== SLC6A8 (Sodium- and chloride-dependent creatine transporter 1), Homo sapiens [P48029] ==

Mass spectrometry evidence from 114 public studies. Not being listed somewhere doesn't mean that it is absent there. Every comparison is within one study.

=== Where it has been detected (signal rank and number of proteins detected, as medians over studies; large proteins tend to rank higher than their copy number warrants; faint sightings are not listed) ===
• intestinal organoid monolayers (Homo sapiens with microbial community)	rank 680 of 6300 (1 study)
• occipital cortex	rank 1300 of 3800 (1 study)
• bronchial epithelial cells	rank 1500 of 3700 (1 study)
• brain	rank 1600 of 4300 (2 studies, 1200 to 2000)
• colon organoids	rank 2100 of 7400 (1 study)
• patient-derived tumoroids	rank 2000 of 6600 (1 study)
• temporal lobe	rank 1700 of 3800 (1 study)
• frontal cortex	rank 1800 of 3700 (1 study)
• iPSC-derived dopaminergic neurons	rank 2800 of 8800 (1 study)
• cerebellum	rank 2000 of 3900 (1 study)
• kidney	rank 2200 of 4500 (1 study)
• prostate cancer organoids	rank 2700 of 7100 (1 study)
• MIA PaCa-2 cells	rank 3600 of 8600 (1 study)
• iPSC-derived cortical neurons	rank 2600 of 4600 (1 study)
• blastocyst	rank 3000 of 5800 (1 study)
• PSN1 cells	rank 3800 of 8900 (1 study)
• Flp-In T-REx 293 cells	rank 3700 of 8300 (1 study)
• naive pluripotent stem cells	rank 2700 of 4300 (1 study)
• HepAD38 cells	rank 2800 of 4400 (1 study)
• glioma stem cells	rank 3900 of 8500 (2 studies, 2800 to 5100)
• granulosa cells	rank 3300 of 5700 (1 study)
• cultured breast cell line	rank 3800 of 6900 (1 study)
• PANC-1 cells	rank 4300 of 8600 (1 study)
• A375 cells	rank 3400 of 5200 (1 study)
• N/TERT-1 keratinocytes	rank 4000 of 6900 (1 study)
• keratinocytes	rank 3400 of 4900 (1 study)
• retinal pigment epithelium	rank 4100 of 7100 (1 study)
• MCF10A cells	rank 4200 of 7200 (3 studies, 3600 to 5100)
• LNCaP cells	rank 4000 of 6300 (1 study)
• renal proximal tubular epithelial cells	rank 4000 of 6400 (1 study)
• iPSC-derived neuronal cells	rank 4400 of 7600 (1 study)
• renal proximal tubular epithelial cells (Homo sapiens with BK polyomavirus)	rank 4000 of 6400 (1 study)
• Caco-2 cells	rank 3600 of 5200 (1 study)
• urothelial cells	rank 4400 of 7500 (1 study)
• iPSC-derived midbrain progenitor cells	rank 4200 of 6700 (1 study)
• proximal tubular epithelial cells	rank 4100 of 6400 (1 study)
• induced pluripotent stem cells	rank 4600 of 7800 (8 studies, middle half 3900 to 5100)
• HCT116 cells	rank 4300 of 6700 (3 studies, 3800 to 6700)
• urothelial cells (Homo sapiens with BK polyomavirus)	rank 4600 of 7500 (1 study)
• induced neurons	rank 4900 of 8700 (2 studies)
• U2OS cells	rank 4800 of 8000 (1 study)
• HAP1 cells	rank 4800 of 7800 (4 studies, 4300 to 5800)
• HEK293 cells	rank 4900 of 8200 (4 studies, 3800 to 5500)
• HEK293T cells	rank 4900 of 8000 (4 studies, 3600 to 6300)
• GSC456 glioblastoma stem cells	rank 4600 of 7000 (1 study)
• 1321N1 cells	rank 5700 of 11000 (1 study)
• embryoid bodies	rank 5500 of 9500 (1 study)
• embryonic stem cells	rank 5400 of 8900 (3 studies, 4000 to 6100)
• HepG2 cells	rank 5000 of 7500 (4 studies, 2900 to 5700)
• fibroblasts	rank 5100 of 7600 (1 study)
• prefrontal cortex	rank 5500 of 8500 (1 study)
• iPSC-derived cardiomyocytes	rank 6300 of 11000 (1 study)
• SK-MEL-28 cells	rank 6300 of 11000 (1 study)
• T-REx-293 cells	rank 5800 of 8900 (1 study)
• KYSE-270 cells	rank 5700 of 8300 (1 study)
• HT-1080 cells	rank 6200 of 8900 (1 study)

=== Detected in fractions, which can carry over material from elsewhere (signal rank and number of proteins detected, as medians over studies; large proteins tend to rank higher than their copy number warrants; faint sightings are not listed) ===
• T128 cells, cell surface	rank 170 of 2800 (1 study)
• MIA PaCa-2 cells, cell surface	rank 260 of 1300 (1 study)
• HaCaT cells, cell surface	rank 250 of 1100 (1 study)
• Expi293F cells, extracellular vesicles	rank 450 of 2900 (1 study)
• glioma cells, extracellular vesicles	rank 280 of 980 (1 study)
• LAPC-4 cells, extracellular vesicles	rank 680 of 5600 (1 study)
• HEK293 cells, culture medium	rank 560 of 2500 (1 study)
• iPSC-derived astrocytes, extracellular vesicles	rank 670 of 2700 (1 study)
• A549 cells, early endosomes (Homo sapiens with Influenza A virus)	rank 2000 of 7400 (1 study)

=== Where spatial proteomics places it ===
• plasma membrane	HCC827 cells, HEK293 cells, iNeurons
• mitochondrion (UniProt gives cell membrane and apical cell membrane)	SGBS adipocytes

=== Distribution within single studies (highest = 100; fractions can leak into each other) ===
• central nervous system cancer cell lines 100, upper aerodigestive tract cancer cell lines 86, soft tissue cancer cell lines 83, esophagus cancer cell lines 81, down to haematopoietic and lymphoid cancer cell lines 25
• BT-549 cells 100, SK-BR-3 cells 68, HCC1187 cells 61, HCC1569 cells 59, down to MCF7 cells 28
• SUM149PT cells 100, HCC38 cells 42, BT-20 cells 38, MDA-MB-157 cells 34, down to T47D cells 22
• fractions of HEK293T cells: REEP5-positive ER membrane vesicles 100, microsomes 30, whole 23

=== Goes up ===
• riboflavin-deficient vs 1 µM riboflavin medium, 144 h, in human A375 melanoma cells: 1.6-fold (n=5)
• 3D culture vs 2D culture, in human C3A hepatocellular carcinoma cells: 4.5-fold (n=3)
• differentiated cells vs stem cells, in differentiated epithelial cells of human colon organoids grown in vitro vs stem cells of human colon organoids grown in vitro: 5.9-fold (n=3)
• goblet cells vs stem cells, in goblet cells of human colon organoids grown in vitro vs stem cells of human colon organoids grown in vitro: 2.5-fold (n=3)
• Torin plus ATR inhibitor vs Torin alone, in cultured human cells (FamC set): 1.9-fold (n=4)
• Torin plus ATR inhibitor vs Torin alone, in cultured human cells (FamB set): 1.8-fold (n=4)
• 14 days of differentiation (PBS) vs undifferentiated, in human neural stem cells differentiated in culture for 14 days vs human neural stem cells in culture: 2-fold (n=3)
• HNF4A DNA-binding domain deletion vs wild type, at day 16, in immature hepatocytes (day 16 of differentiation) derived from human embryonic stem cells: 2.4-fold (n=4)
• HCMV lacking UL148 vs wild-type HCMV, in cell surface of human HF-TERT fibroblasts infected with HCMV for 72 h: 3.2-fold (n=2)
• HCMV lacking UL148 and UL148D vs wild-type HCMV, in cell surface of human HF-TERT fibroblasts infected with HCMV for 72 h: 2.9-fold (n=2)
• narciclasine (24 h) vs DMSO, in human HMC3 microglial cells: 2.6-fold (n=3)
• RSL3 vs vehicle (DMSO), in human HT-1080 fibrosarcoma cells: 1.4-fold (n=3)
• NCGC-6782 (1 µM, 24 h) vs DMSO, in human HT-1080 cells: 1.7-fold (n=4)
• Inflachromene (5 days) vs untreated, in proliferative early-passage human IMR90 lung fibroblasts: 1.9-fold (n=3)
• apical-out suspension culture vs Matrigel culture, both in differentiation medium for 6 days, in human jejunal enteroids derived from adult stem cells: 41-fold (n=4)
• heat shock (0 h recovery) vs mock shock, in NP-40-soluble proteins of human K562 cells: 1.8-fold (n=3)
• ATP6V1E1 knockdown vs non-targeting control, in lysosomes isolated by Lyso-IP from human K562 CRISPRi cells (total lysosomal extract): 2.6-fold (n=3)
• differentiation day 1 (24 h) vs proliferating myoblasts (day -1), in immortalized human KM155C25 skeletal muscle satellite cells: 1.6-fold (n=3)
• day 18 vs day 0 of neuronal induction, 3D culture, in human ReNcell neural stem cells differentiated into neurons: 2-fold (n=2)
• differentiation for 10 days vs undifferentiated, wild type, in human SH-SY5Y neuroblastoma cells: 1.9-fold (n=3)
• hypoxia vs normoxia, both at pH 7.4, in human SW1222 colorectal cancer cells: quantified only in hypoxia pH 7.4 (n=3)

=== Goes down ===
• gefitinib (48 h) vs untreated, both with control siRNA, in human A431 epidermoid carcinoma cells: 1.7-fold (n=3)
• LPS (24 h) vs untreated, in differentiated polarized monolayers of human ARPE-19 cells: 1.6-fold (n=3)
• DZNep vs vehicle, mock-infected, in primary normal human bronchial epithelial cells (NHBE) grown in culture: 1.7-fold (n=6)
• SARS-CoV infection vs mock, both vehicle-treated, in primary normal human bronchial epithelial cells (NHBE) grown in culture: 2.6-fold (n=6)
• SARS-CoV-2 infection vs mock, both vehicle-treated, in primary normal human bronchial epithelial cells (NHBE) grown in culture: 3.6-fold (n=6)
• embryoid body differentiation vs undifferentiated stem cells, in embryoid bodies differentiated from human H9 embryonic stem cells vs human H9 embryonic stem cells: 4-fold (n=3)
• embryoid body differentiation vs undifferentiated stem cells, in embryoid bodies differentiated from human HS980 embryonic stem cells vs human HS980 embryonic stem cells: 2.8-fold (n=3)
• DAP5 shRNA knockdown vs non-targeting shRNA, in human H9 embryonic stem cells grown on Matrigel after passage on mouse feeder fibroblasts: 2.8-fold (n=4)
• COX6B1 knockout vs wild type, in human HEK293 cells: 1.6-fold (n=3)
• vaccinia virus infection (18 h) vs mock, in human HFFF-TERT fibroblasts, cell-surface glycoprotein enrichment: 1.9-fold (n=2)
• induced hepatocytes vs iPSCs, both control, in induced hepatocytes differentiated from human iPSCs in culture vs human induced pluripotent stem cells: quantified only in iPSC control (n=5)
• day 1 vs day 0 of neuronal differentiation, in H9 human embryonic stem cells differentiating into induced neurons by NGN2 induction: 1.6-fold (n=2)
• day 2 vs day 0 of neuronal differentiation, in H9 human embryonic stem cells differentiating into induced neurons by NGN2 induction: 2.4-fold (n=2)
• day 4 vs day 0 of neuronal differentiation, in H9 human embryonic stem cells differentiating into induced neurons by NGN2 induction: 3.8-fold (n=2)
• day 6 vs day 0 of neuronal differentiation, in H9 human embryonic stem cells differentiating into induced neurons by NGN2 induction: 3.8-fold (n=2); this study has 3 more such comparisons
• day 7 of neuronal induction vs undifferentiated iPSCs, in human iPSC-derived cells carrying doxycycline-inducible NGN2, cultured feeder-free: 1.7-fold (n=3)
• iPSC-derived endothelial cells (day 21) vs undifferentiated iPSCs, in human iPSC-derived endothelial cells vs human induced pluripotent stem cells: quantified only in iPSC (n=3)
• day 3 of neuronal differentiation vs undifferentiated iPSCs, in human KOLF2.1J iPSCs differentiated into neurons in culture: 3-fold (n=5)
• day 7 of neuronal differentiation vs undifferentiated iPSCs, in human KOLF2.1J iPSCs differentiated into neurons in culture: 2.4-fold (n=5)
• day 10 of neuronal differentiation vs undifferentiated iPSCs, in human KOLF2.1J iPSCs differentiated into neurons in culture: 2.4-fold (n=5)
• day 14 of neuronal differentiation vs undifferentiated iPSCs, in human KOLF2.1J iPSCs differentiated into neurons in culture: 2.2-fold (n=5)
• day 21 of neuronal differentiation vs undifferentiated iPSCs, in human KOLF2.1J iPSCs differentiated into neurons in culture: 1.8-fold (n=5)
• day 17 of differentiation vs day 0 iPSCs, in human Ff-I01 iPSCs differentiated into hepatocyte-like cells in 2D culture: 3-fold (n=2)
• day 21 of differentiation vs day 0 iPSCs, in human Ff-I01 iPSCs differentiated into hepatocyte-like cells in 2D culture: 3.9-fold (n=3)
• imatinib-resistant ImR vs parental K562, both drug-free, in human K562 chronic myeloid leukemia cells and their imatinib-resistant derivative ImR: 1.5-fold (n=4)
• imatinib vs untreated in K562, in human K562 chronic myeloid leukemia cells and their imatinib-resistant derivative ImR: 1.5-fold (n=4)
• 10 µM TBBPA vs DMSO (8 days), in in vitro differentiated human SGBS adipocytes: 3.5-fold (n=4)
• 10 µM TCBPA vs DMSO (8 days), in in vitro differentiated human SGBS adipocytes: 4-fold (n=4)
• 8 days vs 0 min of differentiation, in human pluripotent stem cells differentiating into cerebral organoids: 1.4-fold (n=4)
• 2% DMSO vs N2B27 medium without DMSO, in human naive pluripotent stem cells differentiated in 2D culture toward trophectoderm: 1.7-fold

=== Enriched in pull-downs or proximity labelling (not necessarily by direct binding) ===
• biotin vs no biotin in MyrPalm-BirA* cells, in streptavidin pull-downs from sucrose-gradient fractions of human cells expressing MyrPalm-BirA*: quantified only in MyrPalm plus biotin (n=3)
• MyrPalm-BirA* with biotin vs non-targeted BirA*, in streptavidin pull-downs from sucrose-gradient fractions of human cells expressing MyrPalm-BirA* vs streptavidin pull-downs from sucrose-gradient fractions of human cells expressing BirA*: quantified only in MyrPalm plus biotin (n=2)
• Kir2.1 wild-type BioID vs transmembrane control BioID, in BirA*-FLAG bait BioID streptavidin pull-downs from human Flp-In T-REx 293 cells: 4.9-fold (n=3)
• SLC6A8 wild-type pull-down vs GFP alone, in Strep-Tactin pull-downs from human HEK293 Jump-In cells expressing Strep-HA tagged bait: quantified only in SLC6A8 WT (n=2)
• biotinylated glycoproteins vs non-biotinylated background, parental cells, in cell surface of human 293T cells: 49-fold (n=4)
• biotinylated glycoproteins vs non-biotinylated background, TECPR2 mutant cells, in cell surface of human 293T cells: 75-fold (n=4)
• with hydroxylamine vs without hydroxylamine, in acyl-biotin exchange pull-downs from human HEK293T cells: 6.9-fold (n=2)
• EPHA2-BirA*-FLAG BioID vs YFP-BirA*-FLAG control, in streptavidin pull-downs from human HEK293 T-REx cells expressing BirA*-FLAG fusions, induced with tetracycline and treated with biotin: quantified only in EPHA2 BioID (n=3)

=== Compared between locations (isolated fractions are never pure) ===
• nucleus vs cytosol, in human neural stem cells: 1.5-fold higher (n=4)

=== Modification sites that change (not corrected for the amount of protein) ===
• K19 ubiquitination (GlyGly on lysine) (P48029): serpinc1 overexpression vs control lentivirus, in human HepG2 cells stably transduced with lentivirus: 2.5-fold lower (n=3)